# Mus musculus Slx4 (Structure-specific endonuclease subunit SLX4)

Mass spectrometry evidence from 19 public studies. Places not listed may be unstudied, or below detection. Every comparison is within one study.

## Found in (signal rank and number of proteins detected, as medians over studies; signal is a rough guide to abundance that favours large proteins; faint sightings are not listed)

• round spermatids; rank 3000 of 6100 (2 studies, 2700 to 3300)
• retina; rank 3100 of 6100 (1 study)
• B cells; rank 4900 of 7500 (1 study)
• cortical neurons; rank 5900 of 8600 (1 study)

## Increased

• anti-CD40 + IL-4 (40 h) vs naive — B cells purified from lymph nodes of adult C57BL/6 mice — 3.1× (n=3)
• anti-IgM + anti-CD40 + IL-4 (40 h) vs naive — B cells purified from lymph nodes of adult C57BL/6 mice — 2.2× (n=3)
• anti-IgM + IL-4 (40 h) vs naive — B cells purified from lymph nodes of adult C57BL/6 mice — 4.3× (n=3)
• DSS colitis day 38 vs healthy — decellularized extracellular matrix of colon from mice — 3× (n=5)
• DSS colitis day 80 vs healthy — decellularized extracellular matrix of colon from mice — 2.1× (n=5)
• 450 mOsm/l medium vs 350 mOsm/l control, both at 37 °C — quiescent primary lung fibroblasts from mice, grown to confluence in culture — 1.3× (n=2)

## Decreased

• CD3/CD28 activation for 48 h vs non-stimulated, empty vector — primary CD4+ T cells from mice transduced with an empty vector — 1.8× (n=4)
• 32 °C vs 37 °C, both in 350 mOsm/l medium — quiescent primary lung fibroblasts from mice, grown to confluence in culture — 1.8× (n=2)
• IgE and IL-4 vs untreated — cultured primary mouse mast cells — 1.6× (n=4)

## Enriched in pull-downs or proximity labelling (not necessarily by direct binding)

• anti-MYT1L pull-down vs IgG control, in wild-type mice — immunoprecipitates from brain hemispheres of newborn (P0) mice — quantified only in WT MYT1L IP (n=3)
• anti-MYT1L pull-down vs IgG control, in heterozygous Myt1l mutant mice — immunoprecipitates from brain hemispheres of newborn (P0) mice — quantified only in HET MYT1L IP (n=3)
• anti-MYT1L pull-down vs IgG control, in homozygous Myt1l mutant mice — immunoprecipitates from brain hemispheres of newborn (P0) mice — quantified only in HOM MYT1L IP (n=3)
• E2f4 antibody pull-down vs control IgG pull-down, in Trim33 wild-type cells — anti-E2f4 and control IgG immunoprecipitates from mouse p19/Nras cells — quantified only in WT E2f4 IP (n=3)

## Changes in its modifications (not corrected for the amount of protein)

• S1029 phosphorylation (UID49538): 1 Gy X-rays vs unirradiated, 4 h after irradiation — mouse IB10 embryonic stem cells — 1.7× higher (n=6)
• S1147 phosphorylation (UID49550): 1 Gy X-rays vs unirradiated, 0.5 h after irradiation — mouse IB10 embryonic stem cells — 1.9× higher (n=6)
• S1254 phosphorylation (Q6P1D7): ruxolitinib and EPO vs EPO alone, wild-type JAK2 — mouse Ba/F3 pro-B cells expressing JAK2 — 2.1× higher (n=4)
• S1382 phosphorylation (Q6P1D7): Ybx1 shRNA knockdown vs non-targeting shRNA — mouse Ba/F3 pro-B cells expressing JAK2 V617F — 2.1× higher (n=4)
• S447 phosphorylation (Q6P1D7): JAK2 V617F vs wild-type JAK2, both untreated — mouse Ba/F3 pro-B cells expressing JAK2 — 1.6× lower (n=4)
• S54 phosphorylation (Q6P1D7): 6 h of epiblast-like cell induction vs untreated — mouse embryonic stem cells (E14TG2a) differentiated towards epiblast-like cells — quantified only in 6 h (n=4)
• S875 phosphorylation (Q6P1D7): 4OHT induction of cRAF-ErT2 (2 h) vs non-induced, both with DMSO — Erk1-knockout, Erk2-null mouse embryonic stem cells expressing analogue-sensitive Erk2 Q103A and inducible cRAF-ErT2 — 1.5× lower (n=3)
• S878 phosphorylation (Q6P1D7): quizartinib (24 h) vs untreated — mouse Ba/F3 cells expressing FLT3-ITD with the insertion in the tyrosine kinase domain — 1.9× lower (n=4)
• S880 phosphorylation (Q6P1D7): day 3 vs day 1 after plating, wild-type Erk1 — mouse NIH3T3 cell clones stably expressing human Erk1 — 2.8× higher (n=3)
• S909 phosphorylation (Q6P1D7): JAK2 V617F vs wild-type JAK2, both untreated — mouse Ba/F3 pro-B cells expressing JAK2 — 2.8× lower (n=4)
• S909 phosphorylation (Q6P1D7): EPO vs untreated, wild-type JAK2 — mouse Ba/F3 pro-B cells expressing JAK2 — 2.3× lower (n=4)
• S922 phosphorylation (Q6P1D7): JAK2 V617F vs wild-type JAK2, both untreated — mouse Ba/F3 pro-B cells expressing JAK2 — 1.9× higher (n=4)
• S922 phosphorylation (Q6P1D7): quizartinib (24 h) vs untreated — mouse Ba/F3 cells expressing FLT3-ITD with the insertion in the juxtamembrane domain — 2.2× lower (n=4)
• S926 phosphorylation (Q6P1D7): HBSS starvation (1 h) vs fed DMEM, in ULK1-re-expressing cells — ULK1/ULK2 double knockout mouse embryonic fibroblasts — 1.6× higher (n=5)
• S926 and/or S940 phosphorylation (Q6P1D7): JAK2 V617F vs wild-type JAK2, both untreated — mouse Ba/F3 pro-B cells expressing JAK2 — 1.8× higher (n=4)
• S996 and/or S1009 phosphorylation (Q6P1D7): Ybx1 shRNA knockdown vs non-targeting shRNA — mouse Ba/F3 pro-B cells expressing JAK2 V617F — quantified only in Ybx1 knockdown (n=4)